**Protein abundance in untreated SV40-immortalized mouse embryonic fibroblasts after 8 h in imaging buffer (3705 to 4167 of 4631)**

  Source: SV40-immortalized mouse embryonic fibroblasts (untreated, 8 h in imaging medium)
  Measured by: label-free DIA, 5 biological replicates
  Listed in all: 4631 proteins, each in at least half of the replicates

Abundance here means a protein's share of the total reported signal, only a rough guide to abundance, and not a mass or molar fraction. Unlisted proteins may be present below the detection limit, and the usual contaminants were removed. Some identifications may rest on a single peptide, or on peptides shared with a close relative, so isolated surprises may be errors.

symbol,protein_name,amount (ppm)
App,Amyloid-beta precursor protein,4.9
Rbmx2,"RNA-binding motif protein, X-linked 2",4.9
Aven,Cell death regulator Aven,4.8
Commd10,COMM domain-containing protein 10,4.8
B3glct,"Beta-1,3-glucosyltransferase",4.8
Golga7,Golgin subfamily A member 7,4.8
Naa40,N-alpha-acetyltransferase 40,4.7
Ube2a,Ubiquitin-conjugating enzyme E2 A,4.7
Adam9,Disintegrin and metalloproteinase domain-containing protein 9,4.7
Noa1,Nitric oxide-associated protein 1,4.7
Cotl1,Coactosin-like protein,4.7
Tmem245,Transmembrane protein 245,4.7
Mrps21,Small ribosomal subunit protein bS21m,4.7
Ptk2,Focal adhesion kinase 1,4.7
Vps33a,Vacuolar protein sorting-associated protein 33A,4.7
Naa11,N-alpha-acetyltransferase 11,4.7
Irf2bp1,Interferon regulatory factor 2-binding protein 1,4.7
Nacc1,Nucleus accumbens-associated protein 1,4.7
Notch2,Neurogenic locus notch homolog protein 2,4.7
Cdc20,Cell division cycle protein 20 homolog,4.7
Mrps18a,Large ribosomal subunit protein mL66,4.7
Cdc45,Cell division control protein 45 homolog,4.7
Kdelr3,ER lumen protein-retaining receptor 3,4.7
Orc1,Origin recognition complex subunit 1,4.7
Golga4,Golgin subfamily A member 4,4.6
Polr2j,DNA-directed RNA polymerase II subunit RPB11,4.6
LRWD1,Leucine-rich repeat and WD repeat-containing protein 1,4.6
Strbp,Spermatid perinuclear RNA-binding protein,4.6
Gins1,DNA replication complex GINS protein PSF1,4.6
Zc3hc1,Zinc finger C3HC-type protein 1,4.6
Nqo2,Ribosyldihydronicotinamide dehydrogenase [quinone],4.6
Surf1,Surfeit locus protein 1,4.6
Kct2,Keratinocyte-associated transmembrane protein 2,4.6
Camk1d,Calcium/calmodulin-dependent protein kinase type 1D,4.6
Txnrd2,"Thioredoxin reductase 2, mitochondrial",4.6
Lipa,Lysosomal acid lipase/cholesteryl ester hydrolase,4.6
Rmnd5a,E3 ubiquitin-protein ligase RMND5A,4.6
Bag5,BAG family molecular chaperone regulator 5,4.6
Aida,"Axin interactor, dorsalization-associated protein",4.6
Rap2a,Ras-related protein Rap-2a,4.5
Psmb8,Proteasome subunit beta type-8,4.5
Slc35b2,Adenosine 3'-phospho 5'-phosphosulfate transporter 1,4.5
Fkbp15,FK506-binding protein 15,4.5
Tipin,TIMELESS-interacting protein,4.5
Nsmaf,Protein FAN,4.5
Smtn,Smoothelin,4.5
Tmem167a,Protein kish-A,4.5
Sh3pxd2a,SH3 and PX domain-containing protein 2A,4.5
Agpat4,1-acyl-sn-glycerol-3-phosphate acyltransferase delta,4.5
Peak1,Inactive tyrosine-protein kinase PEAK1,4.5
Tbc1d5,TBC1 domain family member 5,4.4
Nsa2,Ribosome biogenesis protein NSA2 homolog,4.4
Rida,2-iminobutanoate/2-iminopropanoate deaminase,4.4
Slc31a1,High affinity copper uptake protein 1,4.4
Mlkl,Mixed lineage kinase domain-like protein,4.4
Rrp36,Ribosomal RNA processing protein 36 homolog,4.4
Pank4,4'-phosphopantetheine phosphatase,4.4
Snap47,Synaptosomal-associated protein 47,4.4
Ranbp9,Ran-binding protein 9,4.4
Helb,DNA helicase B,4.4
Kdsr,3-ketodihydrosphingosine reductase,4.4
Parn,Poly(A)-specific ribonuclease PARN,4.4
mt-Co3,Cytochrome c oxidase subunit 3,4.4
Cxadr,Coxsackievirus and adenovirus receptor homolog,4.4
Vps11,Vacuolar protein sorting-associated protein 11 homolog,4.4
Mrpl47,Large ribosomal subunit protein uL29m,4.4
Chmp1b1/Chmp1b2,Charged multivesicular body protein 1B1,4.4
Ubac2,Ubiquitin-associated domain-containing protein 2,4.4
Mrpl28,Large ribosomal subunit protein bL28m,4.4
Scfd2,Sec1 family domain-containing protein 2,4.3
Mlst8,Target of rapamycin complex subunit LST8,4.3
Lman2l,VIP36-like protein,4.3
Nfya,Nuclear transcription factor Y subunit alpha,4.3
Steep1,STING ER exit protein,4.3
Irf3,Interferon regulatory factor 3,4.3
Arl2bp,ADP-ribosylation factor-like protein 2-binding protein,4.3
Snx30,Sorting nexin-30,4.3
Ttl,Tubulin--tyrosine ligase,4.3
Mcrip1,Mapk-regulated corepressor-interacting protein 1,4.3
Fndc3b,Fibronectin type III domain-containing protein 3B,4.3
Selenok,Selenoprotein K,4.2
Lbh,Protein LBH,4.2
Med28,Mediator of RNA polymerase II transcription subunit 28,4.2
Ripk1,Receptor-interacting serine/threonine-protein kinase 1,4.2
Ikbkg,NF-kappa-B essential modulator,4.2
Cdk5rap3,CDK5 regulatory subunit-associated protein 3,4.2
Haus7,HAUS augmin-like complex subunit 7,4.2
Timm10,Mitochondrial import inner membrane translocase subunit Tim10,4.2
Gorab,RAB6-interacting golgin,4.2
Stk4,Serine/threonine-protein kinase 4,4.1
Rab24,Ras-related protein Rab-24,4.1
Rabepk,Rab9 effector protein with kelch motifs,4.1
Mboat7,Membrane-bound acylglycerophosphatidylinositol O-acyltransferase MBOAT7,4.1
Gripap1,GRIP1-associated protein 1,4.1
Riok1,Serine/threonine-protein kinase RIO1,4.1
Kri1,Protein KRI1 homolog,4.1
Sde2,Splicing regulator SDE2,4.1
Slc30a4,Probable proton-coupled zinc antiporter SLC30A4,4.1
Tigar,"Fructose-2,6-bisphosphatase TIGAR",4.1
Tmem30a,Cell cycle control protein 50A,4.1
Zzef1,Zinc finger ZZ-type and EF-hand domain-containing protein 1,4.1
Stim2,Stromal interaction molecule 2,4.1
Eogt,EGF domain-specific O-linked N-acetylglucosamine transferase,4
Obsl1,Obscurin-like protein 1,4
Sfswap,"Splicing factor, suppressor of white-apricot homolog",4
Pmf1,Polyamine-modulated factor 1,4
Cnot7,CCR4-NOT transcription complex subunit 7,4
Ube2h,Ubiquitin-conjugating enzyme E2 H,4
Dlg3,Disks large homolog 3,4
Sco2,"Protein SCO2 homolog, mitochondrial",4
Itm2b,Integral membrane protein 2B,4
Pik3c2a,Phosphatidylinositol 4-phosphate 3-kinase C2 domain-containing subunit alpha,4
Pop4,Ribonuclease P protein subunit p29,4
Kirrel1,Kin of IRRE-like protein 1,4
Prkcb,Protein kinase C beta type,4
Lrig3,Leucine-rich repeats and immunoglobulin-like domains protein 3,4
H2-D1,"H-2 class I histocompatibility antigen, D-B alpha chain",4
Rabif,Guanine nucleotide exchange factor MSS4,4
Ccdc167,Coiled-coil domain-containing protein 167,4
Nek9,Serine/threonine-protein kinase Nek9,4
Rfk,Riboflavin kinase,4
Med9,Mediator of RNA polymerase II transcription subunit 9,4
Tbc1d17,TBC1 domain family member 17,4
Ube2g2,Ubiquitin-conjugating enzyme E2 G2,3.9
Ipo8,Importin-8,3.9
Luzp1,Leucine zipper protein 1,3.9
Stx18,Syntaxin-18,3.9
Ncaph2,Condensin-2 complex subunit H2,3.9
Serf2,Small EDRK-rich factor 2,3.9
Slx9,Ribosome biogenesis protein SLX9 homolog,3.9
Ttc33,Tetratricopeptide repeat protein 33,3.9
Fndc3a,Fibronectin type-III domain-containing protein 3A,3.9
Topbp1,DNA topoisomerase 2-binding protein 1,3.9
Eml1,Echinoderm microtubule-associated protein-like 1,3.9
Ctc1,CST complex subunit CTC1,3.9
Daxx,Death domain-associated protein 6,3.9
Cog5,Conserved oligomeric Golgi complex subunit 5,3.9
Arl6ip4,ADP-ribosylation factor-like protein 6-interacting protein 4,3.9
Polr1f,DNA-directed RNA polymerase I subunit RPA43,3.8
Mbp,Myelin basic protein,3.8
Ier3ip1,Immediate early response 3-interacting protein 1,3.8
Tacc1,Transforming acidic coiled-coil-containing protein 1,3.8
Epn2,Epsin-2,3.8
Tpst2,Protein-tyrosine sulfotransferase 2,3.8
Maip1,"m-AAA protease-interacting protein 1, mitochondrial",3.8
Prcp,Lysosomal Pro-X carboxypeptidase,3.8
Wipf1,WAS/WASL-interacting protein family member 1,3.8
Impa2,Inositol monophosphatase 2,3.8
Timm10b,Mitochondrial import inner membrane translocase subunit Tim10 B,3.8
Taf9b/Taf9,Transcription initiation factor TFIID subunit 9B,3.8
Rsl24d1,Probable ribosome biogenesis protein RLP24,3.8
Mrgbp,MRG/MORF4L-binding protein,3.8
Stx2,Syntaxin-2,3.7
Tcf25,Ribosome quality control complex subunit TCF25,3.7
Fth1,Ferritin heavy chain,3.7
Ctu2,Cytoplasmic tRNA 2-thiolation protein 2,3.7
Tomm6,Mitochondrial import receptor subunit TOM6 homolog,3.7
Rhoc,Rho-related GTP-binding protein RhoC,3.7
Fam76b,Protein FAM76B,3.7
Prpf18,Pre-mRNA-splicing factor 18,3.7
Iqcb1,IQ calmodulin-binding motif-containing protein 1,3.7
Dnaaf10,Dynein axonemal assembly factor 10,3.7
Spryd7,SPRY domain-containing protein 7,3.7
Spast,Spastin,3.7
Lmcd1,LIM and cysteine-rich domains protein 1,3.7
Vps37b,Vacuolar protein sorting-associated protein 37B,3.6
Twsg1,Twisted gastrulation protein homolog 1,3.6
Commd5,COMM domain-containing protein 5,3.6
Selenoh,Selenoprotein H,3.6
Frmd8,FERM domain-containing protein 8,3.6
Extl2,Exostosin-like 2,3.6
Cdt1,DNA replication factor Cdt1,3.6
Tlk1,Serine/threonine-protein kinase tousled-like 1,3.6
Clk3,Dual specificity protein kinase CLK3,3.6
Cdk2ap1/Cdk2ap2,Cyclin-dependent kinase 2-associated protein 1,3.6
Tmtc1,Protein O-mannosyl-transferase TMTC1,3.6
Rab39b,Ras-related protein Rab-39B,3.6
Prkrip1,PRKR-interacting protein 1,3.6
Ubl7,Ubiquitin-like protein 7,3.6
Ccnb2,G2/mitotic-specific cyclin-B2,3.6
Gpsm1,G-protein-signaling modulator 1,3.6
Dock1,Dedicator of cytokinesis protein 1,3.6
Capn6,Calpain-6,3.6
Alkbh5,RNA demethylase ALKBH5,3.5
Alkbh3,Alpha-ketoglutarate-dependent dioxygenase alkB homolog 3,3.5
Tubb4a,Tubulin beta-4A chain,3.5
Bcl7a,B-cell CLL/lymphoma 7 protein family member A,3.5
Mxra7,Matrix-remodeling-associated protein 7,3.5
Med30,Mediator of RNA polymerase II transcription subunit 30,3.5
Tceal9,Transcription elongation factor A protein-like 9,3.5
Gpatch8,G patch domain-containing protein 8,3.5
Sorcs2,VPS10 domain-containing receptor SorCS2,3.5
Coa7,Cytochrome c oxidase assembly factor 7,3.5
Mrpl2,Large ribosomal subunit protein uL2m,3.5
Rpp14,Ribonuclease P protein subunit p14,3.5
Edem3,ER degradation-enhancing alpha-mannosidase-like protein 3,3.5
Rock1,Rho-associated protein kinase 1,3.5
Cog1,Conserved oligomeric Golgi complex subunit 1,3.5
Glmn,Glomulin,3.5
Mpv17,Mitochondrial inner membrane protein Mpv17,3.5
Ints2,Integrator complex subunit 2,3.5
Ube2b,Ubiquitin-conjugating enzyme E2 B,3.5
Ints12,Integrator complex subunit 12,3.4
Clptm1l,Lipid scramblase CLPTM1L,3.4
Tmem87a,Transmembrane protein 87A,3.4
Sdc1,Syndecan-1,3.4
Saal1,Protein SAAL1,3.4
Nsun5,28S rRNA (cytosine-C(5))-methyltransferase,3.4
Acot8,Acyl-coenzyme A thioesterase 8,3.4
Dguok,"Deoxyguanosine kinase, mitochondrial",3.4
Cnn1,Calponin-1,3.4
Numb,Protein numb homolog,3.4
Clcn5,H(+)/Cl(-) exchange transporter 5,3.4
Tram2,Translocating chain-associated membrane protein 2,3.4
Senp1,Sentrin-specific protease 1,3.4
Nectin2,Nectin-2,3.4
Selenoi,Ethanolaminephosphotransferase 1,3.4
Mob2,MOB kinase activator 2,3.4
Smyd3,Histone-lysine N-methyltransferase SMYD3,3.4
Fbxo6,F-box only protein 6,3.3
Rasa4,Ras GTPase-activating protein 4,3.3
Gpatch4,G patch domain-containing protein 4,3.3
Riok2,Serine/threonine-protein kinase RIO2,3.3
Psmf1,Proteasome inhibitor PI31 subunit,3.3
Axl,Tyrosine-protein kinase receptor UFO,3.3
Gfer,FAD-linked sulfhydryl oxidase ALR,3.3
Nme7,Nucleoside diphosphate kinase homolog 7,3.3
Trabd,TraB domain-containing protein,3.3
Fam234a,Protein FAM234A,3.3
Nrf1,Nuclear respiratory factor 1,3.3
Mab21l1/Mab21l2,Putative nucleotidyltransferase MAB21L1,3.3
Ascc2,Activating signal cointegrator 1 complex subunit 2,3.3
Rps6kb1,Ribosomal protein S6 kinase beta-1,3.3
Mcrip2,MAPK regulated corepressor interacting protein 2,3.3
Xylb,Xylulose kinase,3.3
Hmg20a,High mobility group protein 20A,3.3
Casp6,Caspase-6,3.2
Man2b1,Lysosomal alpha-mannosidase,3.2
Bcl2l1,Bcl-2-like protein 1,3.2
Cdk6,Cyclin-dependent kinase 6,3.2
Cd81,CD81 antigen,3.2
Rbm4,RNA-binding protein 4,3.2
Slc9a1,Sodium/hydrogen exchanger 1,3.2
Bloc1s6,Biogenesis of lysosome-related organelles complex 1 subunit 6,3.2
Tnks,Poly [ADP-ribose] polymerase tankyrase-1,3.2
Rhbdd1,Rhomboid-related protein 4,3.2
Hint2,Adenosine 5'-monophosphoramidase HINT2,3.2
Tbc1d1,TBC1 domain family member 1,3.2
Fdx1,"Adrenodoxin, mitochondrial",3.2
Rab11fip5,Rab11 family-interacting protein 5,3.2
Abraxas2,BRISC complex subunit Abraxas 2,3.2
Adprs,ADP-ribosylhydrolase ARH3,3.2
Rab3b,Ras-related protein Rab-3B,3.1
Nbn,Nibrin,3.1
Arhgap42,Rho GTPase-activating protein 42,3.1
Fadd,FAS-associated death domain protein,3.1
Clcn7,H(+)/Cl(-) exchange transporter 7,3.1
Acbd5,Acyl-CoA-binding domain-containing protein 5,3.1
Vars2,"Valine--tRNA ligase, mitochondrial",3.1
Atf3,Cyclic AMP-dependent transcription factor ATF-3,3.1
Ikbkb,Inhibitor of nuclear factor kappa-B kinase subunit beta,3.1
Tacc2,Transforming acidic coiled-coil-containing protein 2,3.1
Gtf3c1,General transcription factor 3C polypeptide 1,3.1
Peg10,Retrotransposon-derived protein PEG10,3.1
Tut1,Speckle targeted PIP5K1A-regulated poly(A) polymerase,3.1
Pole3,DNA polymerase epsilon subunit 3,3.1
Mrpl54,Large ribosomal subunit protein mL54,3.1
Gtf2a1,Transcription initiation factor IIA subunit 1,3.1
Sil1,Nucleotide exchange factor SIL1,3.1
Uqcc2,Ubiquinol-cytochrome c reductase complex assembly factor 2,3.1
Suds3,Sin3 histone deacetylase corepressor complex component SDS3,3
Atg5,Autophagy protein 5,3
Ltbp2,Latent-transforming growth factor beta-binding protein 2,3
Nol12,Nucleolar protein 12,3
Lpgat1,Acyl-CoA:lysophosphatidylglycerol acyltransferase 1,3
Maea,E3 ubiquitin-protein transferase MAEA,3
Wdr55,WD repeat-containing protein 55,3
Cap2,Adenylyl cyclase-associated protein 2,3
Grm1,Metabotropic glutamate receptor 1,3
Slc35e1,Solute carrier family 35 member E1,3
Q8R3Y5,Uncharacterized protein C19orf47 homolog,3
Dnajc5,DnaJ homolog subfamily C member 5,3
Atp7a,Copper-transporting ATPase 1,3
Custos,Protein CUSTOS,3
Paip2,Polyadenylate-binding protein-interacting protein 2,3
Med16,Mediator of RNA polymerase II transcription subunit 16,3
Hectd3,E3 ubiquitin-protein ligase HECTD3,3
Dip2b,Disco-interacting protein 2 homolog B,3
Rsrp1,Arginine/serine-rich protein 1,3
Git1,ARF GTPase-activating protein GIT1,3
Ankrd52,Serine/threonine-protein phosphatase 6 regulatory ankyrin repeat subunit C,3
Adgrb1,Adhesion G protein-coupled receptor B1,3
Tnfrsf10b,Tumor necrosis factor receptor superfamily member 10B,3
Sirt1,NAD-dependent protein deacetylase sirtuin-1,2.9
Atg2b,Autophagy-related protein 2 homolog B,2.9
Ndufaf5,"Arginine-hydroxylase NDUFAF5, mitochondrial",2.9
Lpin3,Phosphatidate phosphatase LPIN3,2.9
Rexo4,RNA exonuclease 4,2.9
Ska1,SKA complex subunit 1,2.9
Lpar1,Lysophosphatidic acid receptor 1,2.9
Gne,Bifunctional UDP-N-acetylglucosamine 2-epimerase/N-acetylmannosamine kinase,2.9
Srfbp1,Serum response factor-binding protein 1,2.9
Atp5mc2/Atp5mc3/Atp5mc1,"ATP synthase F(0) complex subunit C2, mitochondrial",2.9
Phc2,Polyhomeotic-like protein 2,2.9
Arfgef1,Brefeldin A-inhibited guanine nucleotide-exchange protein 1,2.9
Prkd1,Serine/threonine-protein kinase D1,2.9
Osbpl1a,Oxysterol-binding protein-related protein 1,2.9
Dlgap4,Disks large-associated protein 4,2.8
Vps51,Vacuolar protein sorting-associated protein 51 homolog,2.8
Pkd2,Polycystin-2,2.8
Bag4,BAG family molecular chaperone regulator 4,2.8
Wdr45,WD repeat domain phosphoinositide-interacting protein 4,2.8
Ecd,Protein ecdysoneless homolog,2.8
Mrpl48,Large ribosomal subunit protein mL48,2.8
Tln2,Talin-2,2.8
Arsa,Arylsulfatase A,2.8
Acsf3,"Malonate--CoA ligase ACSF3, mitochondrial",2.8
Exd2,Exonuclease 3'-5' domain-containing protein 2,2.8
Vamp4,Vesicle-associated membrane protein 4,2.8
Gle1,mRNA export factor GLE1,2.7
Use1,Vesicle transport protein USE1,2.7
Riox1,Ribosomal oxygenase 1,2.7
Stx16,Syntaxin-16,2.7
Polr1h,DNA-directed RNA polymerase I subunit RPA12,2.7
Sgcd,Delta-sarcoglycan,2.7
Heatr6,HEAT repeat-containing protein 6,2.7
Adat2,tRNA-specific adenosine deaminase 2,2.7
Ppp1r13l,RelA-associated inhibitor,2.7
Ncs1,Neuronal calcium sensor 1,2.7
Q8K039,Uncharacterized protein KIAA1143 homolog,2.7
Ints8,Integrator complex subunit 8,2.7
Snx24,Sorting nexin-24,2.7
Ptpn21,Tyrosine-protein phosphatase non-receptor type 21,2.7
Pm20d1,N-fatty-acyl-amino acid synthase/hydrolase PM20D1,2.7
Pex19,Peroxisomal biogenesis factor 19,2.7
Gpc4,Glypican-4,2.7
Sp3,Transcription factor Sp3,2.7
Lyz1,Lysozyme C-1,2.7
Spout1,28S rRNA (uridine-N(3))-methyltransferase,2.6
Cirbp,Cold-inducible RNA-binding protein,2.6
Pbx1,Pre-B-cell leukemia transcription factor 1,2.6
Slc6a9,Sodium- and chloride-dependent glycine transporter 1,2.6
Abi2,Abl interactor 2,2.6
Ccdc88a,Girdin,2.6
Ppm1l,Protein phosphatase 1L,2.6
Tmbim6,Bax inhibitor 1,2.6
Akr1e2,"1,5-anhydro-D-fructose reductase",2.6
Aup1,Lipid droplet-regulating VLDL assembly factor AUP1,2.6
Bet1,BET1 homolog,2.6
Znf830,Zinc finger protein 830,2.6
Dhrs13,Dehydrogenase/reductase SDR family member 13,2.6
Rbm42,RNA-binding protein 42,2.6
DSCC1,Sister chromatid cohesion protein DCC1,2.6
Bcs1l,Mitochondrial chaperone BCS1,2.6
Gnpat,Dihydroxyacetone phosphate acyltransferase,2.6
Med12,Mediator of RNA polymerase II transcription subunit 12,2.6
Rpe,Ribulose-phosphate 3-epimerase,2.6
Ttc4,Tetratricopeptide repeat protein 4,2.6
Kdelr1,ER lumen protein-retaining receptor 1,2.6
Mtcl2,Microtubule cross-linking factor 2,2.5
Limd1,LIM domain-containing protein 1,2.5
Ppif,"Peptidyl-prolyl cis-trans isomerase F, mitochondrial",2.5
Git2,ARF GTPase-activating protein GIT2,2.5
Ppp1r11,E3 ubiquitin-protein ligase PPP1R11,2.5
Chd2,Chromodomain-helicase-DNA-binding protein 2,2.5
Dctd,Deoxycytidylate deaminase,2.5
Pou2f1,"POU domain, class 2, transcription factor 1",2.5
Pcbd2,Pterin-4-alpha-carbinolamine dehydratase 2,2.5
Tab1,TGF-beta-activated kinase 1 and MAP3K7-binding protein 1,2.5
Cdkn1b,Cyclin-dependent kinase inhibitor 1B,2.5
Pax3,Paired box protein Pax-3,2.5
Dym,Dymeclin,2.5
Derl2,Derlin-2,2.5
Yif1a,Protein YIF1A,2.5
Arrb2,Beta-arrestin-2,2.5
Pex3,Peroxisomal biogenesis factor 3,2.5
Spg7,Mitochondrial inner membrane m-AAA protease component paraplegin,2.5
Nsmce1,Non-structural maintenance of chromosomes element 1 homolog,2.5
Nr2c2ap,Nuclear receptor 2C2-associated protein,2.5
Alg11,"GDP-Man:Man(3)GlcNAc(2)-PP-Dol alpha-1,2-mannosyltransferase",2.5
Gpalpp1,GPALPP motifs-containing protein 1,2.5
Ecsit,"Evolutionarily conserved signaling intermediate in Toll pathway, mitochondrial",2.4
Rpp40,Ribonuclease P protein subunit p40,2.4
Cfap91,Cilia- and flagella-associated protein 91,2.4
Ldah,Lipid droplet-associated hydrolase,2.4
Apaf1,Apoptotic protease-activating factor 1,2.4
Chchd1,Small ribosomal subunit protein mS37,2.4
Mrpl30,Large ribosomal subunit protein uL30m,2.4
Ypel5,Protein yippee-like 5,2.4
Rbx1,E3 ubiquitin-protein ligase RBX1,2.4
Rnf214,RING finger protein 214,2.4
Lactb,"Serine beta-lactamase-like protein LACTB, mitochondrial",2.4
Fam32a,Protein FAM32A,2.3
Tbpl1,TATA box-binding protein-like 1,2.3
Ppil3,Peptidyl-prolyl cis-trans isomerase-like 3,2.3
Mrpl33,Large ribosomal subunit protein bL33m,2.3
Rngtt,mRNA-capping enzyme,2.3
Dtd2,D-aminoacyl-tRNA deacylase 2,2.3
Tbp,TATA-box-binding protein,2.3
Ephx1,Epoxide hydrolase 1,2.3
Coa3,"Cytochrome c oxidase assembly factor 3 homolog, mitochondrial",2.3
Mcat,"Malonyl-CoA-acyl carrier protein transacylase, mitochondrial",2.3
Asrgl1,Isoaspartyl peptidase/L-asparaginase,2.3
Q9CYI0,Protein Njmu-R1,2.3
Rp2,Protein XRP2,2.3
Usp8,Ubiquitin carboxyl-terminal hydrolase 8,2.3
Cd151,CD151 antigen,2.3
Vps18,Vacuolar protein sorting-associated protein 18 homolog,2.3
Yju2,Splicing factor YJU2,2.3
Wasf1,Actin-binding protein WASF1,2.2
Arhgap12,Rho GTPase-activating protein 12,2.2
Nfyb,Nuclear transcription factor Y subunit beta,2.2
Chtf8,Chromosome transmission fidelity protein 8 homolog,2.2
Tp53rkb,EKC/KEOPS complex subunit Tp53rkb,2.2
Rars2,"Probable arginine--tRNA ligase, mitochondrial",2.2
Ppip5k2,Inositol hexakisphosphate and diphosphoinositol-pentakisphosphate kinase 2,2.2
Mtrr,Methionine synthase reductase,2.2
Usp48,Ubiquitin carboxyl-terminal hydrolase 48,2.2
Rilpl1,RILP-like protein 1,2.2
Mcm10,Protein MCM10 homolog,2.2
Gpc6,Glypican-6,2.2
Med15,Mediator of RNA polymerase II transcription subunit 15,2.2
Akap9,A-kinase anchor protein 9,2.2
Eef1akmt1,EEF1A lysine methyltransferase 1,2.2
Max,Protein max,2.2
Ehmt2,Histone-lysine N-methyltransferase EHMT2,2.2
Rpap1,RNA polymerase II-associated protein 1,2.2
Gxylt1,Glucoside xylosyltransferase 1,2.2
Mettl26,Methyltransferase-like 26,2.2
Irs2,Insulin receptor substrate 2,2.1
Chek1,Serine/threonine-protein kinase Chk1,2.1
Fut11,GDP-fucose protein O-fucosyltransferase 4,2.1
Specc1,Cytospin-B,2.1
Abhd6,Monoacylglycerol lipase ABHD6,2.1
Ube4a,Ubiquitin conjugation factor E4 A,2.1
Pecr,Peroxisomal trans-2-enoyl-CoA reductase,2.1
Plcd1,"1-phosphatidylinositol 4,5-bisphosphate phosphodiesterase delta-1",2.1
Psme3ip1,PSME3-interacting protein,2.1
Q80X32,UPF0461 protein C5orf24 homolog,2.1
Ogfod1,Prolyl 3-hydroxylase OGFOD1,2.1
Bcar1,Breast cancer anti-estrogen resistance protein 1,2.1
Rnase4,Ribonuclease 4,2.1
Cdkn2aipnl,CDKN2AIP N-terminal-like protein,2.1
Galc,Galactocerebrosidase,2.1
Myo1d,Unconventional myosin-Id,2.1
Diaph2,Protein diaphanous homolog 2,2.1
Smarcd1,SWI/SNF-related matrix-associated actin-dependent regulator of chromatin subfamily D member 1,2.1
Hdac8,Histone deacetylase 8,2.1
Ptrh1,Probable peptidyl-tRNA hydrolase,2.1
Usf2,Upstream stimulatory factor 2,2.1
Cox15,Heme A synthase COX15,2.1
Pdp1,"[Pyruvate dehydrogenase [acetyl-transferring]]-phosphatase 1, mitochondrial",2.1
Slc30a5,Proton-coupled zinc antiporter SLC30A5,2
Opa3,Optic atrophy 3 protein homolog,2
Mfn2,Mitofusin-2,2
Rab5if,GEL complex subunit OPTI,2
Col3a1,Collagen alpha-1(III) chain,2
Gkap1,G kinase-anchoring protein 1,2
Oxr1,Oxidation resistance protein 1,2
Plxna1,Plexin-A1,2
Sdad1,Protein SDA1 homolog,2
Slc4a2,Anion exchange protein 2,2
Rnf185,E3 ubiquitin-protein ligase RNF185,2